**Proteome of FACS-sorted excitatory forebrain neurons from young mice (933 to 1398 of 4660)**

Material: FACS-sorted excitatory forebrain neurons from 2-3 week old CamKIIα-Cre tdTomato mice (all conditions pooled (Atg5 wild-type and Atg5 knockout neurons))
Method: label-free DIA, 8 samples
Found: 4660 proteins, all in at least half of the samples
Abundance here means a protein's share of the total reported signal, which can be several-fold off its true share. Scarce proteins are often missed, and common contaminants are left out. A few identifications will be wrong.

Rab5c (Ras-related protein Rab-5C): 150 ppm; Necap1 (Adaptin ear-binding coat-associated protein 1): 150 ppm; Sec61b (Protein transport protein Sec61 subunit beta): 150 ppm; Pgam5 (Serine/threonine-protein phosphatase PGAM5, mitochondrial): 150 ppm; Arrb1 (Beta-arrestin-1): 150 ppm; Hadha (Trifunctional enzyme subunit alpha, mitochondrial): 150 ppm; Atp6v1h (V-type proton ATPase subunit H): 150 ppm; Prpf3 (U4/U6 small nuclear ribonucleoprotein Prp3): 150 ppm; Psmd1 (26S proteasome non-ATPase regulatory subunit 1): 150 ppm; Glod4 (Glyoxalase domain-containing protein 4): 150 ppm; Rars1 (Arginine--tRNA ligase, cytoplasmic): 150 ppm; Gnaq (Guanine nucleotide-binding protein G(q) subunit alpha): 150 ppm; Gpm6a (Neuronal membrane glycoprotein M6-a): 150 ppm; Cnpy3 (Protein canopy homolog 3): 150 ppm; Bcap31 (B-cell receptor-associated protein 31): 150 ppm; Dcps (m7GpppX diphosphatase): 150 ppm; Srp14 (Signal recognition particle 14 kDa protein): 150 ppm; Anxa5 (Annexin A5): 150 ppm; Mgst3 (Glutathione S-transferase 3, mitochondrial): 150 ppm.
Mef2d (Myocyte-specific enhancer factor 2D): 150 ppm; Pdap1 (28 kDa heat- and acid-stable phosphoprotein): 150 ppm; Sugp2 (SURP and G-patch domain-containing protein 2): 140 ppm; Pacs1 (Phosphofurin acidic cluster sorting protein 1): 140 ppm; Rap1a/Rap1b (Ras-related protein Rap-1A): 140 ppm; Mthfd1 (C-1-tetrahydrofolate synthase, cytoplasmic): 140 ppm; Gars1 (Glycine--tRNA ligase): 140 ppm; Bpnt2 (Golgi-resident adenosine 3',5'-bisphosphate 3'-phosphatase): 140 ppm; Hspa4l (Heat shock 70 kDa protein 4L): 140 ppm; Aqr (RNA helicase aquarius): 140 ppm; Smarcd1 (SWI/SNF-related matrix-associated actin-dependent regulator of chromatin subfamily D member 1): 140 ppm; Nptxr (Neuronal pentraxin receptor): 140 ppm; Ublcp1 (Ubiquitin-like domain-containing CTD phosphatase 1): 140 ppm; Khdrbs2 (KH domain-containing, RNA-binding, signal transduction-associated protein 2): 140 ppm; Ap1g1 (AP-1 complex subunit gamma-1): 140 ppm; Akr1a1 (Aldo-keto reductase family 1 member A1): 140 ppm; Gde1 (Glycerophosphodiester phosphodiesterase 1): 140 ppm; Fxr1 (RNA-binding protein FXR1): 140 ppm; Pygb (Glycogen phosphorylase, brain form): 140 ppm.
Usp10 (Ubiquitin carboxyl-terminal hydrolase 10): 140 ppm; Rab1a (Ras-related protein Rab-1A): 140 ppm; Dync1i1 (Cytoplasmic dynein 1 intermediate chain 1): 140 ppm; Myh9 (Myosin-9): 140 ppm; Vapa (Vesicle-associated membrane protein-associated protein A): 140 ppm; Tpp1 (Tripeptidyl-peptidase 1): 140 ppm; Aimp1 (Aminoacyl tRNA synthase complex-interacting multifunctional protein 1): 140 ppm; Tars1 (Threonine--tRNA ligase 1, cytoplasmic): 140 ppm; Fkbp4 (Peptidyl-prolyl cis-trans isomerase FKBP4): 140 ppm; Csrp1 (Cysteine and glycine-rich protein 1): 140 ppm; Comt (Catechol O-methyltransferase): 140 ppm; Naga (Alpha-N-acetylgalactosaminidase): 140 ppm; Lsm12 (Protein LSM12): 140 ppm; Cyrib (CYFIP-related Rac1 interactor B): 140 ppm; Pelp1 (Proline-, glutamic acid- and leucine-rich protein 1): 140 ppm; Dnaja1 (DnaJ homolog subfamily A member 1): 140 ppm; Txnl1 (Thioredoxin-like protein 1): 140 ppm; Gaa (Lysosomal alpha-glucosidase): 140 ppm; Efhd2 (EF-hand domain-containing protein D2): 140 ppm.
Manf (Mesencephalic astrocyte-derived neurotrophic factor): 140 ppm; Stx1b (Syntaxin-1B): 140 ppm; Cops4 (COP9 signalosome complex subunit 4): 140 ppm; Dlg3 (Disks large homolog 3): 140 ppm; Lemd3 (Inner nuclear membrane protein Man1): 130 ppm; Sugt1 (Protein SGT1 homolog): 130 ppm; Mocs3 (Adenylyltransferase and sulfurtransferase MOCS3): 130 ppm; Lman2l (VIP36-like protein): 130 ppm; Vamp4 (Vesicle-associated membrane protein 4): 130 ppm; Cstf3 (Cleavage stimulation factor subunit 3): 130 ppm; Psmb3 (Proteasome subunit beta type-3): 130 ppm; Sltm (SAFB-like transcription modulator): 130 ppm; Cnpy2 (Protein canopy homolog 2): 130 ppm; Grb2 (Growth factor receptor-bound protein 2): 130 ppm; Arpc5 (Actin-related protein 2/3 complex subunit 5): 130 ppm; Asah1 (Acid ceramidase): 130 ppm; Mtarc2 (Mitochondrial amidoxime reducing component 2): 130 ppm; Hars1 (Histidine--tRNA ligase, cytoplasmic): 130 ppm; Syvn1 (E3 ubiquitin-protein ligase synoviolin): 130 ppm.
Acadl (Long-chain specific acyl-CoA dehydrogenase, mitochondrial): 130 ppm; Nt5dc3 (5'-nucleotidase domain-containing protein 3): 130 ppm; Dhcr7 (7-dehydrocholesterol reductase): 130 ppm; Cdk9 (Cyclin-dependent kinase 9): 130 ppm; Tpm3/Tpm1/Tpm2 (Tropomyosin alpha-3 chain): 130 ppm; Srpk2 (SRSF protein kinase 2): 130 ppm; Ugt8 (2-hydroxyacylsphingosine 1-beta-galactosyltransferase): 130 ppm; Cyria (CYFIP-related Rac1 interactor A): 130 ppm; Hmox2 (Heme oxygenase 2): 130 ppm; Mta3 (Metastasis-associated protein MTA3): 130 ppm; Wfs1 (Wolframin): 130 ppm; Psmd5 (26S proteasome non-ATPase regulatory subunit 5): 130 ppm; Nampt (Nicotinamide phosphoribosyltransferase): 130 ppm; Thyn1 (Thymocyte nuclear protein 1): 130 ppm; Ctbp1 (C-terminal-binding protein 1): 130 ppm; Twf1 (Twinfilin-1): 130 ppm; Dctn1 (Dynactin subunit 1): 130 ppm; Ncbp1 (Nuclear cap-binding protein subunit 1): 130 ppm; Zdhhc17 (Palmitoyltransferase ZDHHC17): 130 ppm.
Dynll1/Dynll2 (Dynein light chain 1, cytoplasmic): 130 ppm; Snx27 (Sorting nexin-27): 130 ppm; Rrbp1 (Ribosome-binding protein 1): 130 ppm; Dync1i2 (Cytoplasmic dynein 1 intermediate chain 2): 130 ppm; Ctnnbl1 (Beta-catenin-like protein 1): 130 ppm; Nup98 (Nuclear pore complex protein Nup98-Nup96): 130 ppm; Tmem201 (Transmembrane protein 201): 130 ppm; Abcf1 (ATP-binding cassette sub-family F member 1): 130 ppm; Gphn (Gephyrin): 130 ppm; Nap1l4 (Nucleosome assembly protein 1-like 4): 130 ppm; Rpl18a (Large ribosomal subunit protein eL20): 130 ppm; Eif4g3 (Eukaryotic translation initiation factor 4 gamma 3): 130 ppm; Trim2 (Tripartite motif-containing protein 2): 130 ppm; Strbp (Spermatid perinuclear RNA-binding protein): 130 ppm; Smarca1/Smarca5 (SWI/SNF-related matrix-associated actin-dependent regulator of chromatin subfamily A member 1): 130 ppm; Pabpn1 (Polyadenylate-binding protein 2): 130 ppm; Pgm2l1 (Glucose 1,6-bisphosphate synthase): 130 ppm; Tmem35a (Novel acetylcholine receptor chaperone): 130 ppm; Acat2 (Acetyl-CoA acetyltransferase, cytosolic): 130 ppm.
Pdxp (Chronophin): 130 ppm; Mad1l1 (Mitotic spindle assembly checkpoint protein MAD1): 130 ppm; Nudt21 (Cleavage and polyadenylation specificity factor subunit 5): 130 ppm; Smc3 (Structural maintenance of chromosomes protein 3): 130 ppm; Polr2e (DNA-directed RNA polymerases I, II, and III subunit RPABC1): 130 ppm; Cacna2d1 (Voltage-dependent calcium channel subunit alpha-2/delta-1): 130 ppm; Naa15 (N-alpha-acetyltransferase 15, NatA auxiliary subunit): 130 ppm; Usp9x (Ubiquitin carboxyl-terminal hydrolase 9X): 130 ppm; Lta4h (Leukotriene A-4 hydrolase): 130 ppm; Erlec1 (Endoplasmic reticulum lectin 1): 130 ppm; Txndc5 (Thioredoxin domain-containing protein 5): 130 ppm; Ina (Alpha-internexin): 130 ppm; Acaa1a (3-ketoacyl-CoA thiolase A, peroxisomal): 130 ppm; Slc22a17 (Solute carrier family 22 member 17): 130 ppm; Rbm22 (Pre-mRNA-splicing factor RBM22): 130 ppm; Sez6l2 (Seizure 6-like protein 2): 130 ppm; Echs1 (Enoyl-CoA hydratase, mitochondrial): 120 ppm; Atxn10 (Ataxin-10): 120 ppm; Ube2n (Ubiquitin-conjugating enzyme E2 N): 120 ppm.
Ranbp1 (Ran-specific GTPase-activating protein): 120 ppm; Eif4e (Eukaryotic translation initiation factor 4E): 120 ppm; Znf512 (Zinc finger protein 512): 120 ppm; Cul5 (Cullin-5): 120 ppm; Etfa (Electron transfer flavoprotein subunit alpha, mitochondrial): 120 ppm; Hspa2 (Heat shock-related 70 kDa protein 2): 120 ppm; Prpf4 (U4/U6 small nuclear ribonucleoprotein Prp4): 120 ppm; Bcas1 (Breast carcinoma-amplified sequence 1 homolog): 120 ppm; Bin1 (Myc box-dependent-interacting protein 1): 120 ppm; Vps45 (Vacuolar protein sorting-associated protein 45): 120 ppm; Prps2/Prps1 (Ribose-phosphate pyrophosphokinase 2): 120 ppm, seen in 7 of 8; Uchl3 (Ubiquitin carboxyl-terminal hydrolase isozyme L3): 120 ppm; Phb1 (Prohibitin 1): 120 ppm; Rab14 (Ras-related protein Rab-14): 120 ppm; Eif2s2 (Eukaryotic translation initiation factor 2 subunit 2): 120 ppm; Nme1 (Nucleoside diphosphate kinase A): 120 ppm; Ppp2r2a (Serine/threonine-protein phosphatase 2A 55 kDa regulatory subunit B alpha isoform): 120 ppm; Atp6ap1 (V-type proton ATPase subunit S1): 120 ppm; Baz1b (Tyrosine-protein kinase BAZ1B): 120 ppm.
Cpd (Carboxypeptidase D): 120 ppm; Skp1 (S-phase kinase-associated protein 1): 120 ppm; Chmp2a (Charged multivesicular body protein 2a): 120 ppm; Ankfy1 (Rabankyrin-5): 120 ppm; Vps11 (Vacuolar protein sorting-associated protein 11 homolog): 120 ppm; Pip4k2c (Phosphatidylinositol 5-phosphate 4-kinase type-2 gamma): 120 ppm; Golm2 (Protein GOLM2): 120 ppm; Nolc1 (Nucleolar and coiled-body phosphoprotein 1): 120 ppm; Cds2 (Phosphatidate cytidylyltransferase 2): 120 ppm; Drg2 (Developmentally-regulated GTP-binding protein 2): 120 ppm; Setd3 (Actin-histidine N-methyltransferase): 120 ppm; Snrpb2 (U2 small nuclear ribonucleoprotein B''): 120 ppm; Lsm2 (U6 snRNA-associated Sm-like protein LSm2): 120 ppm; Hpcal1/Hpca/Ncald (Hippocalcin-like protein 1): 120 ppm; Coro7 (Coronin-7): 120 ppm; Appl1 (DCC-interacting protein 13-alpha): 120 ppm; Lrpprc (Leucine-rich PPR motif-containing protein, mitochondrial): 120 ppm; Nudt10/Nudt11 (Diphosphoinositol polyphosphate phosphohydrolase 3-alpha): 120 ppm; Hnrnpa0 (Heterogeneous nuclear ribonucleoprotein A0): 120 ppm.
Cdk5 (Cyclin-dependent kinase 5): 120 ppm; Marcks (Myristoylated alanine-rich C-kinase substrate): 120 ppm; Zranb2 (Zinc finger Ran-binding domain-containing protein 2): 120 ppm; Abi1 (Abl interactor 1): 120 ppm; Gnai2 (Guanine nucleotide-binding protein G(i) subunit alpha-2): 120 ppm; Lancl2 (LanC-like protein 2): 120 ppm; Slc8a2 (Sodium/calcium exchanger 2): 120 ppm; Prpf40a (Pre-mRNA-processing factor 40 homolog A): 120 ppm; Acad9 (Complex I assembly factor ACAD9, mitochondrial): 120 ppm; Mapre1 (Microtubule-associated protein RP/EB family member 1): 120 ppm; Smchd1 (Structural maintenance of chromosomes flexible hinge domain-containing protein 1): 120 ppm; Prmt8 (Protein arginine N-methyltransferase 8): 120 ppm; Extl2 (Exostosin-like 2): 120 ppm; Tcof1 (Treacle protein): 120 ppm; Dync1li2 (Cytoplasmic dynein 1 light intermediate chain 2): 120 ppm; Ahctf1 (Protein ELYS): 120 ppm; Aldh5a1 (Succinate-semialdehyde dehydrogenase, mitochondrial): 120 ppm; Akap8l (A-kinase anchor protein 8-like): 120 ppm; Dynll2 (Dynein light chain 2, cytoplasmic): 120 ppm, seen in 7 of 8.
Lrrc47 (Leucine-rich repeat-containing protein 47): 120 ppm; Atxn2l (Ataxin-2-like protein): 120 ppm; Pcyt1a (Choline-phosphate cytidylyltransferase A): 120 ppm; Pitpna (Phosphatidylinositol transfer protein alpha isoform): 120 ppm; Gmfb (Glia maturation factor beta): 120 ppm; Eif3k (Eukaryotic translation initiation factor 3 subunit K): 120 ppm; Myo9b (Unconventional myosin-IXb): 120 ppm, seen in 7 of 8; Ndufa4 (Cytochrome c oxidase subunit NDUFA4): 120 ppm; Ndufb3 (NADH dehydrogenase [ubiquinone] 1 beta subcomplex subunit 3): 120 ppm; Nsun2 (RNA cytosine C(5)-methyltransferase NSUN2): 120 ppm; Atad1 (Outer mitochondrial transmembrane helix translocase): 120 ppm; Las1l (Ribosomal biogenesis protein LAS1L): 120 ppm; Sccpdh (Saccharopine dehydrogenase-like oxidoreductase): 120 ppm; Apoo (MICOS complex subunit Mic26): 120 ppm; Rbmx (RNA-binding motif protein, X chromosome): 120 ppm; Snap47 (Synaptosomal-associated protein 47): 120 ppm; Ube2e3/Ube2e2 (Ubiquitin-conjugating enzyme E2 E3): 120 ppm; Bcl7a (B-cell CLL/lymphoma 7 protein family member A): 120 ppm; Cstf1 (Cleavage stimulation factor subunit 1): 110 ppm.
Sec11a (Signal peptidase complex catalytic subunit SEC11A): 110 ppm; Vim (Vimentin): 110 ppm; Tle3/Tle1/Tle4 (Transducin-like enhancer protein 3): 110 ppm; Ppme1 (Protein phosphatase methylesterase 1): 110 ppm; Usp14 (Ubiquitin carboxyl-terminal hydrolase 14): 110 ppm; Cmpk1 (UMP-CMP kinase): 110 ppm; Cope (Coatomer subunit epsilon): 110 ppm; Pigs (GPI-anchor transamidase component PIGS): 110 ppm; Dnajb6 (DnaJ homolog subfamily B member 6): 110 ppm; Acsl6 (Long-chain-fatty-acid--CoA ligase 6): 110 ppm; Pnn (Pinin): 110 ppm; Xpo5 (Exportin-5): 110 ppm; Ago2 (Protein argonaute-2): 110 ppm; Cherp (Calcium homeostasis endoplasmic reticulum protein): 110 ppm; Lonp1 (Lon protease homolog, mitochondrial): 110 ppm; Uchl5 (Ubiquitin carboxyl-terminal hydrolase isozyme L5): 110 ppm; Prxl2a (Peroxiredoxin-like 2A): 110 ppm; Sacm1l (Phosphatidylinositol-3-phosphatase SAC1): 110 ppm; Csnk2a2 (Casein kinase II subunit alpha'): 110 ppm.
Uggt1 (UDP-glucose:glycoprotein glucosyltransferase 1): 110 ppm; Add2 (Beta-adducin): 110 ppm; Sbds (Ribosome maturation protein SBDS): 110 ppm; Prkar1a (cAMP-dependent protein kinase type I-alpha regulatory subunit): 110 ppm; Aars1 (Alanine--tRNA ligase, cytoplasmic): 110 ppm; Cmtr1 (Cap-specific mRNA (nucleoside-2'-O-)-methyltransferase 1): 110 ppm; Prps1 (Ribose-phosphate pyrophosphokinase 1): 110 ppm; Actn4 (Alpha-actinin-4): 110 ppm; Pgp (Glycerol-3-phosphate phosphatase): 110 ppm; Cops7a (COP9 signalosome complex subunit 7a): 110 ppm; Abcf2 (ATP-binding cassette sub-family F member 2): 110 ppm; Fxr2 (RNA-binding protein FXR2): 110 ppm; Itpr1 (Inositol 1,4,5-trisphosphate-gated calcium channel ITPR1): 110 ppm; Stx7 (Syntaxin-7): 110 ppm; Hadh (Hydroxyacyl-coenzyme A dehydrogenase, mitochondrial): 110 ppm; Hsd17b10 (3-hydroxyacyl-CoA dehydrogenase type-2): 110 ppm; Aldh1b1 (Aldehyde dehydrogenase X, mitochondrial): 110 ppm; Etf1 (Eukaryotic peptide chain release factor subunit 1): 110 ppm; Emc8 (ER membrane protein complex subunit 8): 110 ppm.
Fyttd1 (UAP56-interacting factor): 110 ppm; Slc6a11 (Sodium- and chloride-dependent GABA transporter 3): 110 ppm; Naxd (ATP-dependent (S)-NAD(P)H-hydrate dehydratase): 110 ppm; Anxa7 (Annexin A7): 110 ppm; Rab35 (Ras-related protein Rab-35): 110 ppm; Surf4 (Surfeit locus protein 4): 110 ppm; Dgkb (Diacylglycerol kinase beta): 110 ppm; Chmp1a (Charged multivesicular body protein 1a): 110 ppm, seen in 7 of 8; Ppp4r3a (Serine/threonine-protein phosphatase 4 regulatory subunit 3A): 110 ppm; Ptms (Parathymosin): 110 ppm; Phpt1 (14 kDa phosphohistidine phosphatase): 110 ppm; Cul2 (Cullin-2): 110 ppm; Fkbp5 (Peptidyl-prolyl cis-trans isomerase FKBP5): 110 ppm; Pip4k2a (Phosphatidylinositol 5-phosphate 4-kinase type-2 alpha): 110 ppm; Agap3 (Arf-GAP with GTPase, ANK repeat and PH domain-containing protein 3): 110 ppm; Fbxl16 (F-box/LRR-repeat protein 16): 110 ppm; Nucb1 (Nucleobindin-1): 110 ppm; Cttn (Src substrate cortactin): 110 ppm; Sf1 (Splicing factor 1): 110 ppm.
Cops3 (COP9 signalosome complex subunit 3): 110 ppm; Prrc2a (Protein PRRC2A): 110 ppm; Spcs2 (Signal peptidase complex subunit 2): 110 ppm; Shfl (Shiftless antiviral inhibitor of ribosomal frameshifting protein homolog): 110 ppm; Skic8 (Superkiller complex protein 8): 110 ppm; Fam120c (Constitutive coactivator of PPAR-gamma-like protein 2): 110 ppm; Rps28 (Small ribosomal subunit protein eS28): 110 ppm; Rtf1 (RNA polymerase-associated protein RTF1 homolog): 110 ppm; Maoa (Amine oxidase [flavin-containing] A): 110 ppm; Hcfc1 (Host cell factor 1): 110 ppm; Phactr1 (Phosphatase and actin regulator 1): 110 ppm; Prdx3 (Thioredoxin-dependent peroxide reductase, mitochondrial): 110 ppm; Fut8 (Alpha-(1,6)-fucosyltransferase): 110 ppm; Nup160 (Nuclear pore complex protein Nup160): 110 ppm; Clptm1 (Putative lipid scramblase CLPTM1): 110 ppm; Eif1/Eif1b (Eukaryotic translation initiation factor 1): 110 ppm; Smap2 (Stromal membrane-associated protein 2): 110 ppm; Arhgef2 (Rho guanine nucleotide exchange factor 2): 100 ppm; Pitpnm2 (Membrane-associated phosphatidylinositol transfer protein 2): 100 ppm.
Kcnab2 (Voltage-gated potassium channel subunit beta-2): 100 ppm; Xrcc6 (X-ray repair cross-complementing protein 6): 100 ppm; Rbm26 (RNA-binding protein 26): 100 ppm; Polr2a (DNA-directed RNA polymerase II subunit RPB1): 100 ppm; Dnajc3 (DnaJ homolog subfamily C member 3): 100 ppm; Myl12b/Myl9 (Myosin regulatory light chain 12B): 100 ppm; Reep2 (Receptor expression-enhancing protein 2): 100 ppm; Ado (2-aminoethanethiol dioxygenase): 100 ppm; Lamp2 (Lysosome-associated membrane glycoprotein 2): 100 ppm; Thoc2 (THO complex subunit 2): 100 ppm; Dmap1 (DNA methyltransferase 1-associated protein 1): 100 ppm; Cpsf3 (Cleavage and polyadenylation specificity factor subunit 3): 100 ppm; Dlg4 (Disks large homolog 4): 100 ppm; Actr3b (Actin-related protein 3B): 100 ppm; Eif6 (Eukaryotic translation initiation factor 6): 100 ppm; Coro1b (Coronin-1B): 100 ppm; Adar (Double-stranded RNA-specific adenosine deaminase): 100 ppm; Fkbp8 (Peptidyl-prolyl cis-trans isomerase FKBP8): 100 ppm; Ppp3cb (Serine/threonine-protein phosphatase 2B catalytic subunit beta isoform): 100 ppm.
Ankh (Mineralization regulator ANKH): 100 ppm; Gnl1 (Guanine nucleotide-binding protein-like 1): 100 ppm; Camk2d (Calcium/calmodulin-dependent protein kinase type II subunit delta): 100 ppm; Prkar1b (cAMP-dependent protein kinase type I-beta regulatory subunit): 100 ppm; Coro1c (Coronin-1C): 100 ppm; Srp54 (Signal recognition particle subunit SRP54): 100 ppm; Atp5pd (ATP synthase peripheral stalk subunit d, mitochondrial): 100 ppm; Znf638 (Zinc finger protein 638): 100 ppm; Camk2g (Calcium/calmodulin-dependent protein kinase type II subunit gamma): 100 ppm; Coil (Coilin): 100 ppm; Xpo7 (Exportin-7): 100 ppm; Dsp (Desmoplakin): 100 ppm, seen in 7 of 8; Actn1 (Alpha-actinin-1): 100 ppm; Hook3 (Protein Hook homolog 3): 100 ppm; Cnot1 (CCR4-NOT transcription complex subunit 1): 100 ppm; Lap3 (Cytosol aminopeptidase): 100 ppm; Itm2c (Integral membrane protein 2C): 100 ppm; Supt6h (Transcription elongation factor SPT6): 100 ppm; Septin11 (Septin-11): 100 ppm.
Polr2c (DNA-directed RNA polymerase II subunit RPB3): 100 ppm; Tbcb (Tubulin-folding cofactor B): 100 ppm; Esd (S-formylglutathione hydrolase): 100 ppm; Lamp1 (Lysosome-associated membrane glycoprotein 1): 100 ppm; Inpp4a (Inositol polyphosphate-4-phosphatase type I A): 100 ppm; Rab10 (Ras-related protein Rab-10): 100 ppm; Ergic3 (Endoplasmic reticulum-Golgi intermediate compartment protein 3): 99 ppm; Qars1 (Glutamine--tRNA ligase): 99 ppm; Eml1 (Echinoderm microtubule-associated protein-like 1): 99 ppm; Pfas (Phosphoribosylformylglycinamidine synthase): 99 ppm; Hs2st1 (Heparan sulfate 2-O-sulfotransferase 1): 99 ppm; Emc7 (Endoplasmic reticulum membrane protein complex subunit 7): 99 ppm; Atp5f1d (ATP synthase F(1) complex subunit delta, mitochondrial): 99 ppm; Aldh3a2 (Aldehyde dehydrogenase family 3 member A2): 99 ppm; Cpsf2 (Cleavage and polyadenylation specificity factor subunit 2): 98 ppm; Sirt2 (NAD-dependent protein deacetylase sirtuin-2): 98 ppm; Rala/Ralb (Ras-related protein Ral-A): 98 ppm; Rdx (Radixin): 98 ppm; Fdps (Farnesyl pyrophosphate synthase): 98 ppm.
Larp7 (La-related protein 7): 98 ppm; Rnpep (Aminopeptidase B): 98 ppm; Cdk5rap3 (CDK5 regulatory subunit-associated protein 3): 98 ppm; Adarb1 (Double-stranded RNA-specific editase 1): 98 ppm; Zmat2 (Zinc finger matrin-type protein 2): 98 ppm; Cdc37 (Hsp90 co-chaperone Cdc37): 98 ppm; Rcn2 (Reticulocalbin-2): 98 ppm; Pcyt2 (Ethanolamine-phosphate cytidylyltransferase): 98 ppm; Oga (Protein O-GlcNAcase): 97 ppm; Arid1a (AT-rich interactive domain-containing protein 1A): 97 ppm; Stx1a (Syntaxin-1A): 97 ppm; Scamp1 (Secretory carrier-associated membrane protein 1): 97 ppm; Ddx46 (Probable ATP-dependent RNA helicase DDX46): 97 ppm; Bcr (Breakpoint cluster region protein): 97 ppm; Armc1 (Armadillo repeat-containing protein 1): 97 ppm; Crk (Adapter molecule crk): 96 ppm; Grk2 (Beta-adrenergic receptor kinase 1): 96 ppm; Rad23b (UV excision repair protein RAD23 homolog B): 96 ppm; Nxf1 (Nuclear RNA export factor 1): 96 ppm.
Vapb (Vesicle-associated membrane protein-associated protein B): 96 ppm; Tia1 (Cytotoxic granule associated RNA binding protein TIA1): 96 ppm; Etfdh (Electron transfer flavoprotein-ubiquinone oxidoreductase, mitochondrial): 96 ppm; Strn4 (Striatin-4): 95 ppm; Pals2 (Protein PALS2): 95 ppm; Gstm1 (Glutathione S-transferase Mu 1): 95 ppm; Atrx (Transcriptional regulator ATRX): 95 ppm; Gabra1 (Gamma-aminobutyric acid receptor subunit alpha-1): 95 ppm; Nfix (Nuclear factor 1 X-type): 95 ppm; Nae1 (NEDD8-activating enzyme E1 regulatory subunit): 95 ppm; Chchd6 (MICOS complex subunit Mic25): 95 ppm; Dad1 (Dolichyl-diphosphooligosaccharide--protein glycosyltransferase subunit DAD1): 95 ppm; Mybbp1a (Myb-binding protein 1A): 95 ppm; Apoe (Apolipoprotein E): 95 ppm; Hdac2 (Histone deacetylase 2): 94 ppm; Fbll1 (RNA 2'-O-methyltransferase FBLL1): 94 ppm, seen in 7 of 8; Nap1l1 (Nucleosome assembly protein 1-like 1): 94 ppm; Samhd1 (Deoxynucleoside triphosphate triphosphohydrolase SAMHD1): 94 ppm; Pgap1 (GPI inositol-deacylase): 93 ppm.
Dgkz (Diacylglycerol kinase zeta): 93 ppm; Adissp (Adipose-secreted signaling protein): 93 ppm; Ilkap (Integrin-linked kinase-associated serine/threonine phosphatase 2C): 93 ppm; Cacybp (Calcyclin-binding protein): 93 ppm; Ndufb7 (NADH dehydrogenase [ubiquinone] 1 beta subcomplex subunit 7): 92 ppm; Adk (Adenosine kinase): 92 ppm; Setd7 (Histone-lysine N-methyltransferase SETD7): 92 ppm; Tmem30a (Cell cycle control protein 50A): 92 ppm; Atic (Bifunctional purine biosynthesis protein ATIC): 92 ppm; Clint1 (Clathrin interactor 1): 92 ppm; Get4 (Golgi to ER traffic protein 4 homolog): 92 ppm; Ank3 (Ankyrin-3): 92 ppm; Cog6 (Conserved oligomeric Golgi complex subunit 6): 92 ppm; Hpca (Neuron-specific calcium-binding protein hippocalcin): 92 ppm; Ddah1 (N(G),N(G)-dimethylarginine dimethylaminohydrolase 1): 92 ppm; Ppt1 (Palmitoyl-protein thioesterase 1): 91 ppm; Sgpl1 (Sphingosine-1-phosphate lyase 1): 91 ppm; Dnajb1 (DnaJ homolog subfamily B member 1): 91 ppm; Rsl1d1 (Ribosomal L1 domain-containing protein 1): 91 ppm.
App (Amyloid-beta precursor protein): 91 ppm; Mta1 (Metastasis-associated protein MTA1): 91 ppm; Ppm1a (Protein phosphatase 1A): 91 ppm; Nup107 (Nuclear pore complex protein Nup107): 91 ppm; Gpaa1 (GPI-anchor transamidase component GPAA1): 91 ppm; Rad21 (Double-strand-break repair protein rad21 homolog): 91 ppm; Emc3 (ER membrane protein complex subunit 3): 90 ppm; Iqsec1 (IQ motif and SEC7 domain-containing protein 1): 90 ppm; Epb41l2 (Band 4.1-like protein 2): 90 ppm; Txnrd1 (Thioredoxin reductase 1, cytoplasmic): 90 ppm; Cadps (Calcium-dependent secretion activator 1): 90 ppm; Rab5b (Ras-related protein Rab-5B): 90 ppm; Eif5b (Eukaryotic translation initiation factor 5B): 90 ppm; Hspa13 (Heat shock 70 kDa protein 13): 90 ppm; Rab21 (Ras-related protein Rab-21): 89 ppm; Drg1 (Developmentally-regulated GTP-binding protein 1): 89 ppm; Dcakd (Dephospho-CoA kinase domain-containing protein): 89 ppm; Fto (Alpha-ketoglutarate-dependent dioxygenase FTO): 89 ppm; Anp32e (Acidic leucine-rich nuclear phosphoprotein 32 family member E): 89 ppm.
Rnf2 (E3 ubiquitin-protein ligase RING2): 89 ppm; Gcn1 (Stalled ribosome sensor GCN1): 89 ppm; Rpl36a (Large ribosomal subunit protein eL42): 89 ppm; Abi2 (Abl interactor 2): 89 ppm; Tmem33 (Transmembrane protein 33): 89 ppm; Farp1 (FERM, ARHGEF and pleckstrin domain-containing protein 1): 89 ppm; Ghitm (Growth hormone-inducible transmembrane protein): 88 ppm; Gatad2b (Transcriptional repressor p66-beta): 88 ppm; Sec24a (Protein transport protein Sec24A): 88 ppm; Snu13 (NHP2-like protein 1): 88 ppm; Rdh14 (Retinol dehydrogenase 14): 88 ppm; Ptk2b (Protein-tyrosine kinase 2-beta): 88 ppm; Aifm1 (Apoptosis-inducing factor 1, mitochondrial): 88 ppm; Rps17 (Small ribosomal subunit protein eS17): 88 ppm; Nat14 (Probable N-acetyltransferase 14): 88 ppm, seen in 7 of 8; Lrp1 (Prolow-density lipoprotein receptor-related protein 1): 87 ppm; Spin1 (Spindlin-1): 87 ppm; Ube2m (NEDD8-conjugating enzyme Ubc12): 87 ppm; Rcn1 (Reticulocalbin-1): 87 ppm.
Trnt1 (CCA tRNA nucleotidyltransferase 1, mitochondrial): 87 ppm; Fen1 (Flap endonuclease 1): 87 ppm; RtcA (RNA 3'-terminal phosphate cyclase): 87 ppm; Nmral1 (NmrA-like family domain-containing protein 1): 87 ppm; Gstp1 (Glutathione S-transferase P 1): 87 ppm; Dhx30 (ATP-dependent RNA helicase DHX30): 87 ppm; Strn (Striatin): 87 ppm; Myo5b/Myo5a (Unconventional myosin-Vb): 86 ppm; Dpy19l1 (Protein C-mannosyl-transferase DPY19L1): 86 ppm; Pgm1 (Phosphoglucomutase-1): 86 ppm; Rap1gap2 (Rap1 GTPase-activating protein 2): 86 ppm; Kctd12 (BTB/POZ domain-containing protein KCTD12): 86 ppm; Suclg1 (Succinate--CoA ligase [ADP/GDP-forming] subunit alpha, mitochondrial): 86 ppm; Ap1s1 (AP-1 complex subunit sigma-1A): 86 ppm; Prdx6 (Peroxiredoxin-6): 86 ppm; Os9 (Protein OS-9): 86 ppm; Mtch1 (Mitochondrial carrier homolog 1): 86 ppm; Ptpn11 (Tyrosine-protein phosphatase non-receptor type 11): 86 ppm; Wdr37 (WD repeat-containing protein 37): 86 ppm.
Sec61a2 (Protein transport protein Sec61 subunit alpha isoform 2): 86 ppm; Cops5 (COP9 signalosome complex subunit 5): 86 ppm; Vmp1 (Vacuole membrane protein 1): 86 ppm; Rnf40 (E3 ubiquitin-protein ligase BRE1B): 85 ppm; Slc27a4 (Long-chain fatty acid transport protein 4): 85 ppm; Bpnt1 (3'(2'),5'-bisphosphate nucleotidase 1): 85 ppm; Bcl11b (B-cell lymphoma/leukemia 11B): 85 ppm; Nup54 (Nuclear pore complex protein Nup54): 85 ppm; Pcyox1l (Prenylcysteine oxidase 1-like): 85 ppm; Ezr (Ezrin): 85 ppm.